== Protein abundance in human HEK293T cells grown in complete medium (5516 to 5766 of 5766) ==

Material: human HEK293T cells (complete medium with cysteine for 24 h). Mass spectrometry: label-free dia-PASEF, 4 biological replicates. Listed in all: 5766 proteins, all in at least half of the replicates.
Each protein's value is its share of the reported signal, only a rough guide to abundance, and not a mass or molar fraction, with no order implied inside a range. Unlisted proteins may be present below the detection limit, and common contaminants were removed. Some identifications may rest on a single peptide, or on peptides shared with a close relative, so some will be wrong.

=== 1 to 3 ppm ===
• AACS (Acetoacetyl-CoA synthetase) [Q86V21]
• AASS (Alpha-aminoadipic semialdehyde synthase, mitochondrial) [Q9UDR5]
• ABCC10 (ATP-binding cassette sub-family C member 10) [Q5T3U5]
• ABHD17B (Alpha/beta hydrolase domain-containing protein 17B) [Q5VST6]
• AMOTL2 (Angiomotin-like protein 2) [Q9Y2J4]
• ANAPC5 (Anaphase-promoting complex subunit 5) [Q9UJX4]
• ANKRD13A (Ankyrin repeat domain-containing protein 13A) [Q8IZ07]
• ANTXR1 (Anthrax toxin receptor 1) [Q9H6X2]
• AP3M1 (AP-3 complex subunit mu-1) [Q9Y2T2]
• ARFGEF2 (Brefeldin A-inhibited guanine nucleotide-exchange protein 2) [Q9Y6D5]
• ARL5B (ADP-ribosylation factor-like protein 5B) [Q96KC2]
• ASB3 (Ankyrin repeat and SOCS box protein 3) [Q9Y575]
• ASB6 (Ankyrin repeat and SOCS box protein 6) [Q9NWX5]
• ATG4A (Cysteine protease ATG4A) [Q8WYN0]
• ATG4C (Cysteine protease ATG4C) [Q96DT6]
• ATP11A (Phospholipid-transporting ATPase IH) [P98196]
• ATP7B (Copper-transporting ATPase 2) [P35670]
• ATPAF1 (ATP synthase mitochondrial F1 complex assembly factor 1) [Q5TC12]
• ATXN7 (Ataxin-7) [O15265]
• AUTS2 (Autism susceptibility gene 2 protein) [Q8WXX7]
• B3GLCT (Beta-1,3-glucosyltransferase) [Q6Y288]
• B4GALT1 (Beta-1,4-galactosyltransferase 1) [P15291]
• C2CD5 (C2 domain-containing protein 5) [Q86YS7]
• CAMKK2 (Calcium/calmodulin-dependent protein kinase kinase 2) [Q96RR4]
• CCDC51 (Mitochondrial potassium channel) [Q96ER9]
• CCNT2 (Cyclin-T2) [O60583]
• CDIPT (CDP-diacylglycerol--inositol 3-phosphatidyltransferase) [O14735]
• CDKN1C (Cyclin-dependent kinase inhibitor 1C) [P49918]
• CDON (Cell adhesion molecule-related/down-regulated by oncogenes) [Q4KMG0]
• CEP20 (Centrosomal protein 20) [Q96NB1]
• CEP63 (Centrosomal protein of 63 kDa) [Q96MT8]
• CHML (Rab proteins geranylgeranyltransferase component A 2) [P26374]
• CHUK (Inhibitor of nuclear factor kappa-B kinase subunit alpha) [O15111]
• CLN3 (Battenin) [Q13286]
• CLP1 (Polyribonucleotide 5'-hydroxyl-kinase Clp1) [Q92989]
• CNOT6 (CCR4-NOT transcription complex subunit 6) [Q9ULM6]
• COG1 (Conserved oligomeric Golgi complex subunit 1) [Q8WTW3]
• COQ9 (Ubiquinone biosynthesis protein COQ9, mitochondrial) [O75208]
• CRBN (Protein cereblon) [Q96SW2]
• CTIF (CBP80/20-dependent translation initiation factor) [O43310]
• DIMT1 (Dimethyladenosine transferase) [Q9UNQ2]
• DNAJC6 (Auxilin) [O75061]
• DOCK1 (Dedicator of cytokinesis protein 1) [Q14185]
• DPF1 (Zinc finger protein neuro-d4) [Q92782]
• DYNC2LI1 (Cytoplasmic dynein 2 light intermediate chain 1) [Q8TCX1]
• E2F7 (Transcription factor E2F7) [Q96AV8]
• EFCAB2 (Dynein regulatory complex protein 8) [Q5VUJ9]
• EIF2AK4 (eIF-2-alpha kinase GCN2) [Q9P2K8]
• ELL (RNA polymerase II elongation factor ELL) [P55199]
• EPOP (Elongin BC and Polycomb repressive complex 2-associated protein) [A6NHQ4]
• ERCC1 (DNA excision repair protein ERCC-1) [P07992]
• ERGIC2 (Endoplasmic reticulum-Golgi intermediate compartment protein 2) [Q96RQ1]
• ERO1B (ERO1-like protein beta) [Q86YB8]
• FAM234B (Protein FAM234B) [A2RU67]
• FAM89B (Leucine repeat adapter protein 25) [Q8N5H3]
• FBXO5 (F-box only protein 5) [Q9UKT4]
• FGD1 (FYVE, RhoGEF and PH domain-containing protein 1) [P98174]
• FLAD1 (FAD synthase) [Q8NFF5]
• FNTB (Protein farnesyltransferase subunit beta) [P49356]
• FOXG1 (Forkhead box protein G1) [P55316]
• GDPD1 (Lysophospholipase D GDPD1) [Q8N9F7]
• GHDC (GH3 domain-containing protein) [Q8N2G8]
• GLI3 (Transcriptional activator GLI3) [P10071]
• GLT8D1 (Glycosyltransferase 8 domain-containing protein 1) [Q68CQ7]
• GNG7 (Guanine nucleotide-binding protein G(I)/G(S)/G(O) subunit gamma-7) [O60262]
• GNL1 (Guanine nucleotide-binding protein-like 1) [P36915]
• GPD1L (Glycerol-3-phosphate dehydrogenase 1-like protein) [Q8N335]
• GPN3 (GPN-loop GTPase 3) [Q9UHW5]
• GPRIN3 (G protein-regulated inducer of neurite outgrowth 3) [Q6ZVF9]
• GRIP1 (Glutamate receptor-interacting protein 1) [Q9Y3R0]
• GRK2 (Beta-adrenergic receptor kinase 1) [P25098]
• HDAC3 (Histone deacetylase 3) [O15379]
• HDHD3 (Haloacid dehalogenase-like hydrolase domain-containing protein 3) [Q9BSH5]
• HECTD3 (E3 ubiquitin-protein ligase HECTD3) [Q5T447]
• HERC4 (Probable E3 ubiquitin-protein ligase HERC4) [Q5GLZ8]
• HOXC13 (Homeobox protein Hox-C13) [P31276]
• IFT46 (Intraflagellar transport protein 46 homolog) [Q9NQC8]
• IFT88 (Intraflagellar transport protein 88 homolog) [Q13099]
• IGSF3 (Immunoglobulin superfamily member 3) [O75054]
• ILRUN (Protein ILRUN) [Q9H6K1]
• INTS4 (Integrator complex subunit 4) [Q96HW7]
• IP6K1 (Inositol hexakisphosphate kinase 1) [Q92551]
• JAG2 (Protein jagged-2) [Q9Y219]
• JMJD4 (2-oxoglutarate and iron-dependent oxygenase JMJD4) [Q9H9V9]
• KATNB1 (Katanin p80 WD40 repeat-containing subunit B1) [Q9BVA0]
• KDM2A (Lysine-specific demethylase 2A) [Q9Y2K7]
• KRBOX4 (KRAB domain-containing protein 4) [Q5JUW0]
• KRCC1 (Lysine-rich coiled-coil protein 1) [Q9NPI7]
• LAPTM4B (Lysosomal-associated transmembrane protein 4B) [Q86VI4]
• LIMCH1 (LIM and calponin homology domains-containing protein 1) [Q9UPQ0]
• LRATD2 (Protein LRATD2) [Q96KN1]
• LRRC57 (Leucine-rich repeat-containing protein 57) [Q8N9N7]
• LSG1 (Large subunit GTPase 1 homolog) [Q9H089]
• MAD2L2 (Mitotic spindle assembly checkpoint protein MAD2B) [Q9UI95]
• MAIP1 (m-AAA protease-interacting protein 1, mitochondrial) [Q8WWC4]
• MAPK1IP1L (MAPK-interacting and spindle-stabilizing protein-like) [Q8NDC0]
• MAST2 (Microtubule-associated serine/threonine-protein kinase 2) [Q6P0Q8]
• MBD6 (Methyl-CpG-binding domain protein 6) [Q96DN6]
• MCAT (Malonyl-CoA-acyl carrier protein transacylase, mitochondrial) [Q8IVS2]
• MEGF9 (Multiple epidermal growth factor-like domains protein 9) [Q9H1U4]
• MEMO1 (Protein MEMO1) [Q9Y316]
• MIER2 (Mesoderm induction early response protein 2) [Q8N344]
• MKRN2 (E3 ubiquitin-protein ligase makorin-2) [Q9H000]
• MOCS3 (Adenylyltransferase and sulfurtransferase MOCS3) [O95396]
• MOSPD2 (Motile sperm domain-containing protein 2) [Q8NHP6]
• MRPL10 (Large ribosomal subunit protein uL10m) [Q7Z7H8]
• MRPL33 (Large ribosomal subunit protein bL33m) [O75394]
• MRPS17 (Small ribosomal subunit protein uS17m) [Q9Y2R5]
• MTHFS (5-formyltetrahydrofolate cyclo-ligase) [P49914]
• MTMR1 (Phosphatidylinositol-3-phosphate phosphatase MTMR1) [Q13613]
• MTMR12 (Myotubularin-related protein 12) [Q9C0I1]
• NAGLU (Alpha-N-acetylglucosaminidase) [P54802]
• NCAPG2 (Condensin-2 complex subunit G2) [Q86XI2]
• NEK4 (Serine/threonine-protein kinase Nek4) [P51957]
• NFKB2 (Nuclear factor NF-kappa-B p100 subunit) [Q00653]
• NIPSNAP3A (Protein NipSnap homolog 3A) [Q9UFN0]
• NKX6-1 (Homeobox protein Nkx-6.1) [P78426]
• NOC4L (Nucleolar complex protein 4 homolog) [Q9BVI4]
• NRDE2 (Nuclear exosome regulator NRDE2) [Q9H7Z3]
• NRN1 (Neuritin) [Q9NPD7]
• NRP1 (Neuropilin-1) [O14786]
• OSBPL6 (Oxysterol-binding protein-related protein 6) [Q9BZF3]
• OSBPL8 (Oxysterol-binding protein-related protein 8) [Q9BZF1]
• P3H4 (Endoplasmic reticulum protein SC65) [Q92791]
• PALD1 (Paladin) [Q9ULE6]
• PASK (PAS domain-containing serine/threonine-protein kinase) [Q96RG2]
• PATZ1 (POZ-, AT hook-, and zinc finger-containing protein 1) [Q9HBE1]
• PC (Pyruvate carboxylase, mitochondrial) [P11498]
• PGM2L1 (Glucose 1,6-bisphosphate synthase) [Q6PCE3]
• PHKA2 (Phosphorylase b kinase regulatory subunit alpha, liver isoform) [P46019]
• PI4KA (Phosphatidylinositol 4-kinase alpha) [P42356]
• PIKFYVE (1-phosphatidylinositol 3-phosphate 5-kinase) [Q9Y2I7]
• PLA2G4A (Cytosolic phospholipase A2) [P47712]
• PLPP1 (Phospholipid phosphatase 1) [O14494]
• PPDPF (Pancreatic progenitor cell differentiation and proliferation factor) [Q9H3Y8]
• PPM1D (Protein phosphatase 1D) [O15297]
• PPP1R13B (Apoptosis-stimulating of p53 protein 1) [Q96KQ4]
• PPP1R1A (Protein phosphatase 1 regulatory subunit 1A) [Q13522]
• PPP3CC (Serine/threonine-protein phosphatase 2B catalytic subunit gamma isoform) [P48454]
• PRKAA1 (5'-AMP-activated protein kinase catalytic subunit alpha-1) [Q13131]
• PRKACB (cAMP-dependent protein kinase catalytic subunit beta) [P22694]
• PUM3 (Pumilio homolog 3) [Q15397]
• PWP2 (Periodic tryptophan protein 2 homolog) [Q15269]
• RAB12 (Ras-related protein Rab-12) [Q6IQ22]
• RAB33B (Ras-related protein Rab-33B) [Q9H082]
• RAB39B (Ras-related protein Rab-39B) [Q96DA2]
• RAD1 (Cell cycle checkpoint protein RAD1) [O60671]
• RADX (RPA-related protein RADX) [Q6NSI4]
• RALGAPB (Ral GTPase-activating protein subunit beta) [Q86X10]
• RASAL2 (Ras GTPase-activating protein nGAP) [Q9UJF2]
• RCL1 (RNA 3'-terminal phosphate cyclase-like protein) [Q9Y2P8]
• RHOT1 (Mitochondrial Rho GTPase 1) [Q8IXI2]
• RNGTT (mRNA-capping enzyme) [O60942]
• SAPCD2 (Suppressor APC domain-containing protein 2) [Q86UD0]
• SAV1 (Protein salvador homolog 1) [Q9H4B6]
• SEPTIN3 (Neuronal-specific septin-3) [Q9UH03]
• SHCBP1 (SHC SH2 domain-binding protein 1) [Q8NEM2]
• SKIC3 (Superkiller complex protein 3) [Q6PGP7]
• SLC31A1 (High affinity copper uptake protein 1) [O15431]
• SLC36A1 (Proton-coupled amino acid transporter 1) [Q7Z2H8]
• SLC44A1 (Choline transporter-like protein 1) [Q8WWI5]
• SLC44A2 (Choline transporter-like protein 2) [Q8IWA5]
• SLC7A11 (Cystine/glutamate transporter) [Q9UPY5]
• SMYD3 (Histone-lysine N-methyltransferase SMYD3) [Q9H7B4]
• SORL1 (Sortilin-related receptor) [Q92673]
• SOX13 (Transcription factor SOX-13) [Q9UN79]
• SRPRA (Signal recognition particle receptor subunit alpha) [P08240]
• STRIP1 (Striatin-interacting protein 1) [Q5VSL9]
• SUFU (Suppressor of fused homolog) [Q9UMX1]
• SULT1A1 (Sulfotransferase 1A1) [P50225]
• SYBU (Syntabulin) [Q9NX95]
• SYNJ2 (Synaptojanin-2) [O15056]
• TAPBP (Tapasin) [O15533]
• TARBP1 (tRNA (guanosine(18)-2'-O)-methyltransferase TARBP1) [Q13395]
• TBC1D16 (TBC1 domain family member 16) [Q8TBP0]
• TBC1D9B (TBC1 domain family member 9B) [Q66K14]
• TEX10 (Testis-expressed protein 10) [Q9NXF1]
• TEX9 (Testis-expressed protein 9) [Q8N6V9]
• TGS1 (Trimethylguanosine synthase) [Q96RS0]
• TIMM17B (Mitochondrial import inner membrane translocase subunit Tim17-B) [O60830]
• TMBIM6 (Bax inhibitor 1) [P55061]
• TOR1B (Torsin-1B) [O14657]
• TRAPPC11 (Trafficking protein particle complex subunit 11) [Q7Z392]
• TRAPPC5 (Trafficking protein particle complex subunit 5) [Q8IUR0]
• TRIM26 (Tripartite motif-containing protein 26) [Q12899]
• TSHZ3 (Teashirt homolog 3) [Q63HK5]
• TSPAN14 (Tetraspanin-14) [Q8NG11]
• TSPAN9 (Tetraspanin-9) [O75954]
• UBA7 (Ubiquitin-like modifier-activating enzyme 7) [P41226]
• UBAC2 (Ubiquitin-associated domain-containing protein 2) [Q8NBM4]
• UFSP2 (Ufm1-specific protease 2) [Q9NUQ7]
• UGT8 (2-hydroxyacylsphingosine 1-beta-galactosyltransferase) [Q16880]
• UNG (Uracil-DNA glycosylase) [P13051]
• UPF3A (Regulator of nonsense transcripts 3A) [Q9H1J1]
• USP17L15 (Ubiquitin carboxyl-terminal hydrolase 17-like protein 15) [C9J2P7]
• VAMP1 (Vesicle-associated membrane protein 1) [P23763]
• VPS11 (Vacuolar protein sorting-associated protein 11 homolog) [Q9H270]
• VPS18 (Vacuolar protein sorting-associated protein 18 homolog) [Q9P253]
• VPS51 (Vacuolar protein sorting-associated protein 51 homolog) [Q9UID3]
• WASHC5 (WASH complex subunit 5) [Q12768]
• WDCP (WD repeat and coiled-coil-containing protein) [Q9H6R7]
• WDR4 (tRNA (guanine-N(7)-)-methyltransferase non-catalytic subunit WDR4) [P57081]
• WDR45B (WD repeat domain phosphoinositide-interacting protein 3) [Q5MNZ6]
• WDR47 (WD repeat-containing protein 47) [O94967]
• WDR54 (WD repeat-containing protein 54) [Q9H977]
• YARS2 (Tyrosine--tRNA ligase, mitochondrial) [Q9Y2Z4]
• YTHDC2 (3'-5' RNA helicase YTHDC2) [Q9H6S0]
• ZBTB11 (Zinc finger and BTB domain-containing protein 11) [O95625]
• ZNF362 (Zinc finger protein 362) [Q5T0B9]
• ZNF444 (Zinc finger protein 444) [Q8N0Y2]
• ZNF460 (Zinc finger protein 460) [Q14592]

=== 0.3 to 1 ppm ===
• APOE (Apolipoprotein E) [P02649]
• ARRB1 (Beta-arrestin-1) [P49407]
• ATP6V0D2 (V-type proton ATPase subunit d 2) [Q8N8Y2]
• BCAT2 (Branched-chain-amino-acid aminotransferase, mitochondrial) [O15382]
• CREG1 (Protein CREG1) [O75629]
• CXorf38 (Uncharacterized protein CXorf38) [Q8TB03]
• CYP20A1 (Cytochrome P450 20A1) [Q6UW02]
• DPH1 (2-(3-amino-3-carboxypropyl)histidine synthase subunit 1) [Q9BZG8]
• DPY19L1 (Protein C-mannosyl-transferase DPY19L1) [Q2PZI1]
• EPC1 (Enhancer of polycomb homolog 1) [Q9H2F5]
• EXOC2 (Exocyst complex component 2) [Q96KP1]
• EXOC6 (Exocyst complex component 6) [Q8TAG9]
• FAM210B (Protein FAM210B, mitochondrial) [Q96KR6]
• FAM91A1 (Protein FAM91A1) [Q658Y4]
• FXYD5 (FXYD domain-containing ion transport regulator 5) [Q96DB9]
• HIVEP2 (Transcription factor HIVEP2) [P31629]
• MAEA (E3 ubiquitin-protein transferase MAEA) [Q7L5Y9]
• MRPL37 (Large ribosomal subunit protein mL37) [Q9BZE1]
• MRPL44 (Large ribosomal subunit protein mL44) [Q9H9J2]
• NDFIP1 (NEDD4 family-interacting protein 1) [Q9BT67]
• PI4K2B (Phosphatidylinositol 4-kinase type 2-beta) [Q8TCG2]
• PRMT9 (Protein arginine N-methyltransferase 9) [Q6P2P2]
• RBM23 (Probable RNA-binding protein 23) [Q86U06]
• SERPINB1 (Leukocyte elastase inhibitor) [P30740]
• SKP2 (S-phase kinase-associated protein 2) [Q13309]
• SPG21 (Maspardin) [Q9NZD8]
• SSH1 (Protein phosphatase Slingshot homolog 1) [Q8WYL5]
• TMEM94 (Transmembrane protein 94) [Q12767]
• TMT1A (Thiol S-methyltransferase TMT1A) [Q9H8H3]
• UBR1 (E3 ubiquitin-protein ligase UBR1) [Q8IWV7]
• USP22 (Ubiquitin carboxyl-terminal hydrolase 22) [Q9UPT9]
• WDR91 (WD repeat-containing protein 91) [A4D1P6]
• XPO6 (Exportin-6) [Q96QU8]
• ZCRB1 (Zinc finger CCHC-type and RNA-binding motif-containing protein 1) [Q8TBF4]
• ZHX1 (Zinc fingers and homeoboxes protein 1) [Q9UKY1]
• ZKSCAN8 (Zinc finger protein with KRAB and SCAN domains 8) [Q15776]
• ZNF219 (Zinc finger protein 219) [Q9P2Y4]

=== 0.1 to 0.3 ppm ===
• ASMTL (Probable bifunctional dTTP/UTP pyrophosphatase/methyltransferase protein) [O95671]
• MT1X (Metallothionein-1X) [P80297]
• REPS2 (RalBP1-associated Eps domain-containing protein 2) [Q8NFH8]